Title: Nsun4 5-cytosine rRNA methyltransferase NSUN4, Rattus norvegicus

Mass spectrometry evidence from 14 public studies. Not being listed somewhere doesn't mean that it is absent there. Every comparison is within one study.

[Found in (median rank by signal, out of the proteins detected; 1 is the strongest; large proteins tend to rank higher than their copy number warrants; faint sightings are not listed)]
- INS-1E cells	rank 370 of 10000 (1 study)
- spinal cord	rank 1700 of 6700 (2 studies, 450 to 2900)
- INS-1 cells	rank 2600 of 5000 (1 study)
- Sertoli cells	rank 2600 of 4400 (1 study)
- cardiomyocytes	rank 3000 of 5500 (1 study)
- R28 cells	rank 2700 of 4200 (1 study)
- primitive heart tube	rank 3600 of 7100 (1 study)
- heart	rank 3500 of 6500 (2 studies, 3200 to 3800)
- heart primordium	rank 3800 of 7200 (1 study)
- kidney tubules	rank 3400 of 5900 (1 study)
- right ventricle	rank 3300 of 5300 (1 study)
- left ventricle	rank 3400 of 5400 (1 study)
- NR8383 cells	rank 3800 of 6000 (1 study)
- frontal cortex	rank 4200 of 6700 (1 study)

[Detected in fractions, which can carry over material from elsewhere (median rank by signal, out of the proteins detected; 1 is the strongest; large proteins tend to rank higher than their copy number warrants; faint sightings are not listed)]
- INS-1E cells, membranes	rank 120 of 9300 (1 study)
- INS-1E cells, nucleus	rank 460 of 9300 (1 study)

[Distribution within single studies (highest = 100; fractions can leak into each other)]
- fractions of INS-1E cells: membranes 100, nucleus 42, whole 32

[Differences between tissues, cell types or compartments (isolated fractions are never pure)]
- Rattus norvegicus INS-1E cells; membrane fraction vs total lysate: 2.4-fold higher (n=3)
- heart tissue of rats; left atrium vs left ventricle: 2.2-fold lower (n=3)
- heart tissue of rats; right atrium vs right ventricle: 1.8-fold lower (n=3)